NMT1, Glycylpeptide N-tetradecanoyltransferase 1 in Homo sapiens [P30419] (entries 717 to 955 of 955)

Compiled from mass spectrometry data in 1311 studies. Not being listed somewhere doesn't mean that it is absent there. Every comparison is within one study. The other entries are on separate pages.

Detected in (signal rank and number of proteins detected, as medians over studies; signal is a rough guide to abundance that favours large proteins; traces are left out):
- cardiac microtissue; no. 1800 of 3300 (1 study)
- anterior lens capsule; no. 2300 of 5500 (1 study)
- iPSC-derived podocytes; no. 1800 of 3400 (1 study)
- left ventricle; no. 2200 of 5000 (5 studies, 1300 to 2900)
- bone marrow leukemic blasts; no. 1500 of 2200 (1 study)
- sonicate fluid; no. 1700 of 2700 (1 study)
- hippocampus; no. 2100 of 4200 (3 studies, 2100 to 3200)
- macrophages; no. 2000 of 3900 (1 study)
- colon mucosa; no. 2000 of 3700 (4 studies, 1800 to 3400)
- medulla oblongata; no. 1700 of 2900 (1 study)
- MAST109 cells; no. 3000 of 8700 (1 study)
- carotid atherosclerotic plaque; no. 2200 of 4400 (1 study)
- soleus muscle; no. 1900 of 3600 (1 study)
- gingival crevicular fluid (Homo sapiens with microbial community); no. 1600 of 2500 (1 study)
- right ventricle myocardium; no. 1700 of 2600 (1 study)
- jejunal enterocytes; no. 2600 of 6200 (1 study)
- astrocytes (Homo sapiens with Human immunodeficiency virus 1 with Severe acute respiratory syndrome coronavirus 2); no. 2500 of 5600 (1 study)
- pancreatic β-like cell spheroids; no. 1600 of 2400 (1 study)
- olfactory mucosa; no. 1900 of 3300 (1 study)
- iPSC-derived cardioids; no. 2300 of 4600 (1 study)
- liver spheroids; no. 2600 of 5900 (1 study)
- SU-DIPGXIII cells; no. 1700 of 2600 (1 study)
- myocardium; no. 2600 of 6000 (1 study)
- 2-cell embryo; no. 2600 of 6100 (1 study)
- heart; no. 2200 of 4300 (2 studies, 1800 to 2700)
- olfactory bulb; no. 1900 of 3000 (2 studies, 1700 to 2000)
- transplanted colon organoids; no. 2300 of 4700 (1 study)
- temporal cortex; no. 2400 of 4800 (2 studies, 2200 to 2500)
- germinal vesicle oocytes; no. 2700 of 6000 (1 study)
- honeycomb cyst airway; no. 2100 of 3500 (1 study)
- iPSC-derived midbrain progenitor cells; no. 2800 of 6700 (1 study)
- 143B cells; no. 2300 of 4500 (1 study)
- skin; no. 2100 of 3700 (7 studies, 1000 to 3600)
- pancreatic stroma; no. 2600 of 5300 (1 study)
- CHME3 cells; no. 2100 of 3800 (1 study)
- N/TERT-1 keratinocytes; no. 2900 of 6900 (1 study)
- colorectal adenoma; no. 2500 of 5200 (2 studies, 2400 to 2700)
- endometrium; no. 2200 of 4000 (1 study)
- stratum corneum; no. 2100 of 3500 (1 study)
- placental villi; no. 2000 of 3200 (1 study)
- temporal lobe; no. 2300 of 3800 (1 study)
- blastocyst; no. 2800 of 5800 (1 study)
- placental villi (Homo sapiens with Zika virus); no. 2100 of 3200 (1 study)
- entorhinal cortex; no. 2600 of 4800 (1 study)
- skull; no. 2400 of 4200 (2 studies, 2100 to 2800)
- perirhinal cortex; no. 2600 of 4900 (1 study)
- left atrium; no. 2700 of 5300 (1 study)
- sensorimotor cortex; no. 2200 of 3200 (1 study)
- PEO1 cells; no. 3100 of 6300 (1 study)
- occipital cortex; no. 2400 of 3800 (1 study)
- middle temporal gyrus; no. 2200 of 3200 (1 study)
- thyroid gland; no. 2500 of 4100 (2 studies, 2300 to 2800)
- prostate cancer organoids; no. 3300 of 7100 (1 study)
- brainstem; no. 2500 of 4000 (1 study)
- KCNR cells; no. 3800 of 8700 (1 study)
- sperm; no. 2900 of 5000 (3 studies, 2500 to 3400)
- femoral artery; no. 2500 of 3600 (1 study)
- stem cell-derived islets; no. 2900 of 4700 (1 study)
- right atrium; no. 3200 of 5200 (2 studies, 2900 to 3400)
- CA1 region of hippocampus; no. 3200 of 5300 (1 study)
- LNCaP AI cells; no. 3600 of 6700 (1 study)
- Mast97 cells; no. 4100 of 8700 (1 study)
- hippocampal graft (Homo sapiens with Mus musculus); no. 3900 of 7600 (1 study)

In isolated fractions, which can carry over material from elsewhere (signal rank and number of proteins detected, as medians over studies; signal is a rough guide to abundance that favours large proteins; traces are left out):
- retina, lysis buffer extract; no. 100 of 4400 (1 study)
- retina, RIPA buffer extract; no. 120 of 4600 (1 study)
- hippocampus, lysis buffer extract; no. 190 of 4300 (1 study)
- HEK293F cells, sucrose cushion pellet; no. 160 of 2000 (1 study)
- MHCCLM3 cells, extracellular vesicles; no. 150 of 1500 (1 study)
- MIHA cells, extracellular vesicles; no. 180 of 1800 (1 study)
- MHCC97L cells, extracellular vesicles; no. 170 of 1500 (1 study)
- Expi293F cells, extracellular vesicles; no. 320 of 2900 (1 study)
- fibroblasts, organelles; no. 560 of 6700 (1 study)
- fibroblasts, organelles (Homo sapiens with Murine respirovirus); no. 560 of 6700 (1 study)
- hippocampus, RIPA buffer extract; no. 440 of 4200 (1 study)
- MDS-L cells, nucleus; no. 350 of 2400 (1 study)
- iPSC-derived cardiac fibroblast matrix, decellularized extracellular matrix; no. 580 of 5700 (1 study)
- SK-OV-3 cells, extracellular vesicles; no. 270 of 1200 (1 study)
- HEK293F cells, cytoplasm; no. 610 of 5700 (1 study)
- Jurkat cells, extracellular vesicles; no. 510 of 3600 (1 study)
- stomach, ultrafiltrate below 10 kDa; no. 370 of 1700 (1 study)
- HEK293 cells, Sarkosyl-soluble fraction; no. 520 of 3300 (1 study)
- Huh7 cells, cytoplasm; no. 780 of 5700 (1 study)
- K562 cells, NP-40-soluble fraction; no. 870 of 5400 (1 study)
- HEK293F cells, cytosol; no. 640 of 2900 (1 study)
- foreskin fibroblasts, cytoplasm; no. 920 of 5900 (1 study)
- BEAS-2B cells, nucleus; no. 730 of 3600 (1 study)
- liver, microsomes; no. 760 of 3800 (1 study)
- BLaER1 cells, chromatin; no. 860 of 4800 (1 study)
- MDA-MB-231 cells, culture medium; no. 690 of 3000 (1 study)
- MDA-MB-231 cells, cytosol; no. 830 of 4200 (1 study)
- HEK293 cells, cytosol; no. 790 of 3500 (1 study)
- AC16 cells, extracellular vesicles; no. 610 of 2000 (1 study)
- U2OS cells, microtubule-enriched residue; no. 720 of 2800 (1 study)
- BEAS-2B cells, cytoplasm; no. 870 of 3800 (1 study)
- HEK293 cells, culture medium; no. 710 of 2500 (1 study)
- lung cancer cell lines, culture medium; no. 920 of 4100 (1 study)
- PC-3 cells, membranes; no. 1000 of 4600 (1 study)
- virions (Human betaherpesvirus 5 with Homo sapiens); no. 820 of 2800 (1 study)
- HEK293 cells, nucleoplasm; no. 990 of 4000 (1 study)
- kidney organoids, cellular fraction; no. 1000 of 4100 (1 study)
- colorectal cancer cell lines, culture medium; no. 1000 of 4100 (1 study)
- HBEC34-KT cells, culture medium; no. 1100 of 5000 (1 study)
- pancreatic ductal adenocarcinoma cells, secretome; no. 890 of 3100 (1 study)
- angular gyrus, sarkosyl-insoluble fraction; no. 1000 of 4000 (1 study)
- SW480 cells, culture medium; no. 1100 of 5100 (1 study)
- pancreatic cancer cell lines, culture medium; no. 1000 of 4100 (1 study)
- PC-3 cells, extracellular vesicles; no. 980 of 3600 (1 study)
- Huh7 cells, nucleus; no. 1100 of 4200 (1 study)
- naive pluripotent stem cells, chromatin; no. 1200 of 5600 (1 study)
- NGP cells, plasma membrane; no. 1200 of 5500 (1 study)
- HCT116 cells, cytoplasm; no. 940 of 3200 (1 study)
- cancer-associated fibroblasts, culture medium; no. 1100 of 4100 (1 study)
- HEK293F cells, microsomes; no. 990 of 3500 (1 study)
- virions (Zaire ebolavirus with Homo sapiens); no. 970 of 3300 (1 study)
- IMR-90 cells, soluble fraction; no. 1500 of 7100 (1 study)
- K562 cells, lysosomes; no. 1100 of 3700 (1 study)
- angular gyrus, Sarkosyl-soluble fraction; no. 1200 of 4000 (1 study)
- HEK293 cells, soluble fraction; no. 1200 of 4300 (1 study)
- LS1034 cells, culture medium; no. 1500 of 5700 (1 study)
- fibroblasts, nucleus; no. 1800 of 6600 (1 study)
- fibroblasts, nucleus (Homo sapiens with Murine respirovirus); no. 1900 of 6600 (1 study)
- engineered vascular tissue, ECM-enriched extract (guanidine); no. 2100 of 7800 (1 study)
- A549 cells, early endosomes (Homo sapiens with Influenza A virus); no. 2000 of 7400 (1 study)

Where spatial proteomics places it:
- ribosome; Flp-In 293 cells, U2OS cells, SGBS adipocytes, iNeurons

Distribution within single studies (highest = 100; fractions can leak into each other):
- kidney cancer cell lines 100, thyroid cancer cells 95, pleura cancer cell lines 85, central nervous system cancer cell lines 76, down to esophagus cancer cell lines 43
- HBMEC/ciB cells plasma membrane 100, HBMEC/ciB cells crude membranes 92, hCMEC/D3 cells crude membranes 58, hCMEC/D3 cells plasma membrane 45
- SK-MEL-1 cells 100, SH-4 cells 76, G-361 cells 75, SK-MEL-3 cells 71, down to RPMI-7951 cells 48
- PNT2 cells membranes 100, SK-BR-3 cells membranes 56
- fractions of trophectoderm stem cells: whole 100, nanovesicles 57, extracellular vesicles 32
- A431 cells 100, K562 cells 99, LPS141 cells 87, Jurkat cells 60, down to BLM cells 44
- Panc 10.05 cells 100, SW1990 cells 94, AsPC-1 cells 83, HPAC cells 68, down to PANC-1 cells 32
- GIN8 cells membranes 100, GIN28 cells membranes 73, GIN31 cells membranes 52, astrocytes membranes 45
- SK-OV-3 cells 100, JHOC-5 cells 88, CaOV3 cells 79, A2780 cells 52, down to OVSAHO cells 27
- fractions of MDA-MB-231 cells: small extracellular vesicles 100, blebbisomes 34, large extracellular vesicles 31, motile vesicles 24

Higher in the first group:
- SARS-CoV-2 infection (24 h) vs mock, in human Calu-3 cells: 1.6-fold (n=3)
- colorectal adenocarcinoma vs matched benign colonic mucosa, in colorectal adenocarcinoma tissue of colorectal cancer patients vs colonic mucosa of colorectal cancer patients: 1.6-fold (n=15)
- replicative senescent vs proliferative, in NP-40-insoluble fraction of human IMR90 lung fibroblasts: 1.5-fold (n=4)
- hepatocellular carcinoma vs intrahepatic cholangiocarcinoma on normal liver, in fresh-frozen tumour tissue from patients with liver or bile duct cancers: 2.7-fold (n=6)
- M1 macrophages vs monocytes, in monocyte-derived myeloid cells from healthy human blood donors vs monocytes from healthy human blood donors: 1.9-fold (n=3)
- PC3 prostate cancer cells vs benign RWPE-1 cells, both in MEM, in human PC3 prostate cancer cells vs human RWPE-1 benign prostate epithelial cells: 1.6-fold (n=3)

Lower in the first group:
- 22Rv1 prostate cancer cells vs benign RWPE-1 cells, both in MEM, in human 22Rv1 prostate cancer cells vs human RWPE-1 benign prostate epithelial cells: 1.7-fold (n=3)
- thalidomide-degrader-resistant vs parental, in human A1847 ovarian cancer cells: 1.6-fold (n=4)
- HIV-1 and SARS-CoV-2 co-infection vs mock, in primary human brain astrocytes cultured from healthy cortical tissue: 1.4-fold (n=3)
- development group (neonates and infants) vs children and adults, in brain microvessels isolated from post-mortem human cortex: 1.6-fold (n=10)
- 60 days of differentiation vs undifferentiated stem cells, in human neocortex-derived neuroepithelial stem cell cultures: 1.9-fold (n=3)
- Barrett's esophagus vs normal esophagus, in esophageal biopsies from humans: 1.7-fold (n=5)
- MRPS27 knockout vs wild type, in human HEK293 cells: 1.5-fold (n=4)
- ATPAF1, ATPAF2 and FMC1 triple knockout vs wild type, in mitoplasts from human HEK293 cells: 1.7-fold (n=2)
- TSPAN3 overexpression vs CD63 overexpression, in extracellular vesicles from human HEK-293T cells: 1.5-fold (n=3)
- cysteine-free medium vs complete medium (24 h), in human HEK293T cells: 1.8-fold (n=4)
- MG132 (from 2 h after infection) vs no MG132, in vaccinia virus infection at 12 h, in human HFFF-TERT fibroblasts: 1.3-fold (n=3)
- narciclasine (24 h) vs DMSO, in human HMC3 microglial cells: 1.6-fold (n=3)
- Torin2 (24 h) vs DMSO, in human HMC3 microglial cells: 1.9-fold (n=3)
- day 7 vs day 0 of differentiation, in human imBMEP-A immortalized bone marrow erythroid progenitor cells: 2.3-fold (n=8)
- day 4 vs day 0 of neuronal differentiation, in H9 human embryonic stem cells differentiating into induced neurons by NGN2 induction: 1.3-fold (n=2)
- day 6 vs day 0 of neuronal differentiation, in H9 human embryonic stem cells differentiating into induced neurons by NGN2 induction: 1.4-fold (n=2)
- day 12 vs day 0 of neuronal differentiation, in H9 human embryonic stem cells differentiating into induced neurons by NGN2 induction: 1.3-fold (n=2)
- day 40 neurons vs undifferentiated iPSCs, in human iPSC-derived NGN2-induced glial-free excitatory neurons (igNeurons) differentiated from iPSCs: 1.7-fold (n=3)
- aneurysm tissue without thrombus vs control aorta, in infrarenal abdominal aorta tissue from human adults: 2.3-fold (n=5)
- day 5 vs day 0 of doxycycline-induced NGN3 differentiation, in human NGN3-inducible iPSC-derived neurons (NGN3m line) differentiated in culture: 1.5-fold (n=3)
- day 5 vs day 3 of doxycycline-induced NGN3 differentiation, in human NGN3-inducible iPSC-derived neurons (NGN3m line) differentiated in culture: 2-fold (n=3)
- day 7 of differentiation vs day 0 iPSCs, in human Ff-I01 iPSCs differentiated into hepatocyte-like cells in 2D culture: 2.5-fold (n=3)
- day 9 of differentiation vs day 0 iPSCs, in human Ff-I01 iPSCs differentiated into hepatocyte-like cells in 2D culture: 1.8-fold (n=3)
- day 11 of differentiation vs day 0 iPSCs, in human Ff-I01 iPSCs differentiated into hepatocyte-like cells in 2D culture: 1.7-fold (n=3)
- day 13 of differentiation vs day 0 iPSCs, in human Ff-I01 iPSCs differentiated into hepatocyte-like cells in 2D culture: 1.7-fold (n=3)
- day 17 of differentiation vs day 0 iPSCs, in human Ff-I01 iPSCs differentiated into hepatocyte-like cells in 2D culture: 1.9-fold (n=2)
- chronic BRAF-inhibitor resistant vs parental, both DMSO-treated, in human K029A melanoma cells: 1.5-fold (n=3)
- imatinib-resistant ImR vs parental K562, both drug-free, in human K562 chronic myeloid leukemia cells and their imatinib-resistant derivative ImR: 1.6-fold (n=4)
- LNCaP prostate cancer cells vs benign RWPE-1 cells, both in MEM, in human LNCaP prostate cancer cells vs human RWPE-1 benign prostate epithelial cells: 3-fold (n=3)
- formalin-fixed paraffin-embedded vs fresh frozen preservation, in WHO grade I meningioma tumour tissue from patients: 1.5-fold (n=8)
- 500 nM brequinar (7 days) vs DMSO, in human PaTu-8902 pancreatic cancer cells: 1.5-fold (n=3)
- 5 uM brequinar (7 days) vs DMSO, in human PaTu-8902 pancreatic cancer cells: 1.7-fold (n=3)
- long-term zinc treatment vs untreated, in human PC-3 prostate cancer cells: 1.5-fold (n=3)
- 2 days after wounding vs 1 day after wounding, in full-thickness skin biopsies from leg wounds of healthy older adults: 1.3-fold (n=14)
- FB23-2 (8 µM, 24 h) vs DMSO, in patient-derived SU-DIPGXIII diffuse midline glioma cells: 1.9-fold (n=3)

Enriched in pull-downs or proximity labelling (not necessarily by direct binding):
- biotin-labelled surface pull-down vs no-biotin control, in surface-biotinylated proteins from immortalized human astrocyte cell line: quantified only in Astro biotin (n=3)
- BioID2-CRBN pull-down vs control, in streptavidin pull-downs of biotinylated proteins from cultured human epithelial cells expressing BioID2 constructs: 4.4-fold (n=5)
- BirA-ADAR1 p150 vs BirA-GFP, both interferon alpha 2a treated, in BioID proximity-labeling pull-downs from human Flp-In T-REx 293 cells: quantified only in p150 IFN (n=3)
- BioID2-CLUH vs GFP-BioID2, in streptavidin pull-downs of biotinylated proteins from human HCT116 cells: 3.2-fold (n=3)
- Kir2.1 wild-type BioID vs transmembrane control BioID, in BirA*-FLAG bait BioID streptavidin pull-downs from human Flp-In T-REx 293 cells: 4.6-fold (n=3)
- Kir2.1 Δ314-315 mutant BioID vs transmembrane control BioID, in BirA*-FLAG bait BioID streptavidin pull-downs from human Flp-In T-REx 293 cells: 22-fold (n=3)
- BirA*-FLAG-HDLBP induced (doxycycline) vs uninduced, both with biotin, in streptavidin pull-downs of biotinylated proteins from human HEK293 Flp-In T-REx cells carrying BirA*-FLAG-HDLBP: quantified only in HDLBP BioID (n=2)
- wild-type HA-N-MYC pull-down vs control pull-down, in anti-HA pull-downs from human HEK293 cells: 2.4-fold (n=2)
- TurboID-UPF3B wild type vs TurboID control, in proximity-labelled proteins in human Flp-In T-REx 293 UPF3B knockout cells: quantified only in UPF3B wild type (n=3)
- AMP-Rlig1 pull-down vs bead control, unstressed cells, in pull-downs with recombinant AMP-Rlig1 from lysates of human HEK293 Rlig1-knockout cells vs pull-downs with beads alone from lysates of human HEK293 Rlig1-knockout cells: 6.4-fold (n=3)
- AMP-Rlig1 pull-down vs bead control, menadione-treated cells, in pull-downs with recombinant AMP-Rlig1 from lysates of human HEK293 Rlig1-knockout cells vs pull-downs with beads alone from lysates of human HEK293 Rlig1-knockout cells: 5-fold (n=3)
- TurboID-RNF10 (24 h) pull-down vs TurboID-eGFP (6 h induction) pull-down, in streptavidin pull-downs of biotinylated proteins from human HEK293 Flp-In cells expressing TurboID-RNF10 vs streptavidin pull-downs of biotinylated proteins from human HEK293 Flp-In cells expressing TurboID-eGFP: 2.5-fold (n=3)
- BioID2-LRRK2 pull-down vs BioID2 tag alone, in BioID2 streptavidin pull-downs from human HEK293T cells: 10-fold (n=9)
- BirA-alpha-catenin pull-down vs BirA empty vector, in streptavidin pull-downs from human Hep3B hepatocellular carcinoma cells expressing doxycycline-induced BirA-tagged proteins: 5.6-fold (n=4)
- BirA-alpha-catenin pull-down vs BirA empty vector, in streptavidin pull-downs from human HLF hepatocellular carcinoma cells expressing doxycycline-induced BirA-tagged proteins: 2-fold (n=3)
- APEX2-FLAG-cortactin vs APEX2-FLAG alone, in streptavidin pull-downs of biotin-phenol labelled proteins from human MDA-MB-231 SRC Y530F cells expressing doxycycline-induced APEX2 fusions: 2.4-fold (n=3)
- APEX2-CCNF biotinylation with biotin-phenol vs without biotin-phenol, in streptavidin pull-downs from human SH-SY5Y cells stably expressing myc-APEX2-CCNF: quantified only in with biotin-phenol (n=3)
- OB-b3 probe vs parent compound OB-b alone, in streptavidin-type (NeutrAvidin) enrichment of probe-labelled proteins from human SJSA-1 cells: quantified only in probe (n=4)
- TurboID-TAp53γ pull-down vs TurboID alone, in streptavidin pull-downs from human U2OS Flp-In T-REx cells expressing TurboID fusions, induced with tetracycline for 24 h: 2.6-fold (n=3)
- EVI1 pull-down vs IgG control, in anti-EVI1 RIME pull-downs from human UCSD/AML1 cells: quantified only in EVI1 pull-down (n=2)
- ARID1A antibody pull-down vs IgG control, in anti-ARID1A co-immunoprecipitations from human UROtsa urothelial cells: 14-fold (n=3)

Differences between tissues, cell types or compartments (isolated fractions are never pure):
- late vs early endosomes, infected without amphotericin B, in Homo sapiens A549 cells: 1.7-fold lower (n=3)
- density fraction 4 (endo-lysosomal-enriched EVs) vs fraction 1 (plasma membrane-enriched EVs), in extracellular vesicles isolated by density gradient from postmortem brain tissue of individuals with Alzheimer's disease: 2.6-fold lower (n=8)
- nucleus vs cytosol, resting cells, in Homo sapiens CD4+ T cells: 2.9-fold lower (n=3)
- membrane/organelle fraction vs cytosol, resting cells, in Homo sapiens CD4+ T cells: 2.7-fold lower (n=3)
- isolated cerebral vessels vs bulk cortical tissue, in cortical brain tissue of healthy adult humans: 3-fold lower (n=4)
- exomeres vs extracellular vesicle pellet, 2D culture, in conditioned medium of human DiFi colorectal cancer cells: 5.4-fold lower (n=3)
- supermeres vs extracellular vesicle pellet, 2D culture, in conditioned medium of human DiFi colorectal cancer cells: 3.5-fold lower (n=3)
- FOXJ1-positive vs FOXJ1-negative epithelium, in laser-microdissected epithelial cells from human fallopian tube lesions and high-grade serous carcinoma: 1.5-fold lower (n=25)
- nuclear vs cytoplasmic fraction, mock-infected, in Homo sapiens foreskin fibroblasts: 4.6-fold lower (n=3)
- HBMEC/ciB vs hCMEC/D3 plasma membrane, in Homo sapiens plasma membrane: 2.1-fold higher (n=3)
- nuclear fraction vs cytoplasmic fraction, in Homo sapiens HEK293F cells: 7.9-fold lower (n=4)
- KURAMOCHI vs OVSAHO cells, in Homo sapiens: 1.5-fold higher (n=6)
- KURAMOCHI vs CAOV3 cells, in Homo sapiens: 1.9-fold lower (n=6)
- MCF-7 vs HEK293 cells, in Homo sapiens: 2.1-fold lower (n=3)
- MoVes vs small EVs, in extracellular vesicles from human MDA-MB-231 breast cancer cells: 4-fold lower (n=3)
- PC3 vs 22RV1 cells, both vehicle controls in full medium, in Homo sapiens: 3.4-fold higher (n=2)
- skull vs pelvis, in Homo sapiens: 1.8-fold lower (n=15)
- skull vs vertebra, in Homo sapiens: 1.6-fold lower (n=15)
- extracellular vesicles vs whole cell lysate, in Homo sapiens trophectoderm stem cells: 2.9-fold lower (n=6)

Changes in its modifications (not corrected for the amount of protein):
- K55 acetylation (P30419): KANSL2 knockout vs wild type, in human JJN3 multiple myeloma cells: 1.4-fold higher (n=4)
- S47 phosphorylation (P30419): CRP-XL (10 µg/ml, 5 min) vs resting, in washed blood platelets from healthy adult volunteers: 1.4-fold higher (n=5)
- S47 phosphorylation (P30419): monkeypox virus infection (24 h) vs mock, in human foreskin fibroblast HFF-1 cells: 1.8-fold higher (n=5)
- S47 phosphorylation (P30419): MRTX1257 (24 h) vs DMSO, in human MIA PaCa-2 pancreatic cancer cells: 1.4-fold lower (n=4)
- S47 phosphorylation (P30419): z-VAD-FMK added to carfilzomib vs carfilzomib alone, in human MM.1S multiple myeloma cells: 1.8-fold higher (n=3)
- S47 phosphorylation (P30419): cisplatin for 24 h vs untreated, V5 control cells, in human OVCAR5 ovarian cancer cells: 24-fold lower (n=4)
- S47 phosphorylation (P30419): cisplatin for 24 h vs untreated, V5-CT45 cells, in human OVCAR5 ovarian cancer cells: 18-fold lower (n=4)
- S47 phosphorylation (P30419): okadaic acid vs untreated, in human retinal pigment epithelial cells: 1.4-fold lower (n=3)
- S47 phosphorylation (P30419): DYRK1B-SFB overexpression (doxycycline, 36 h) vs DYRK1B control line, in human RPE1 epithelial cells: 1.3-fold higher (n=2)
- S47 phosphorylation (P30419): 2 µM rosiglitazone vs solvent control, in differentiated human SGBS adipocytes at day 12: 1.6-fold higher (n=4)
- S47 phosphorylation (P30419): SP600125 (10 µM, 48 h) vs DMSO, in human U2OS cells: 1.8-fold lower (n=3)
- S69 phosphorylation (P30419): cisplatin for 24 h vs untreated, V5-CT45 cells, in human OVCAR5 ovarian cancer cells: 3.5-fold higher (n=4)
- S69 phosphorylation (P30419): okadaic acid vs untreated, in human retinal pigment epithelial cells: 2.4-fold higher (n=3)
- S69 phosphorylation (P30419): LB-100 (4 µM, 12 h) vs untreated, in human SW-480 colorectal adenocarcinoma cells: 2.4-fold higher (n=4)
- S73 phosphorylation (P30419): 30 min anti-IgM stimulation vs unstimulated, both with DMSO solvent, in human BL-2 Burkitt lymphoma cells: 1.4-fold lower (n=2)
- S73 phosphorylation (P30419): vvDD-IL2 vaccinia virus infection vs mock, in human PANC-1 pancreatic carcinoma cells: 1.3-fold lower (n=4)
- S83 phosphorylation (P30419): 30 min anti-IgM stimulation vs unstimulated, both with DMSO solvent, in human BL-2 Burkitt lymphoma cells: 5-fold higher (n=2)
- S83 phosphorylation (P30419): 10% serum (10 min) vs untreated, in human cardiac myocytes (HCM) in culture: 2.1-fold higher (n=4)
- S83 phosphorylation (P30419): 10% serum (10 min) vs untreated, in human DLD-1 cells: 2.1-fold higher (n=4)
- S83 phosphorylation (P30419): 10% serum (10 min) vs untreated, in human HaCaT cells: 3.7-fold higher (n=4)
- S83 phosphorylation (P30419): 10% serum (10 min) vs untreated, in human ML-1 cells: 2.6-fold higher (n=4)
- S83 phosphorylation (P30419): lipid-tethered Siglec-9 glycopolypeptide vs vehicle, both with LPS for 5 min, in CMAS knockout THP-1 macrophages stimulated with LPS: 2.1-fold higher (n=3)
- S83 phosphorylation (P30419): TNF (15 min) vs untreated, in human U937 cells (control clones): 7.8-fold higher (n=7)
- T71 phosphorylation (P30419): 30 min anti-IgM stimulation vs unstimulated, both with DMSO solvent, in human BL-2 Burkitt lymphoma cells: 1.6-fold higher (n=2)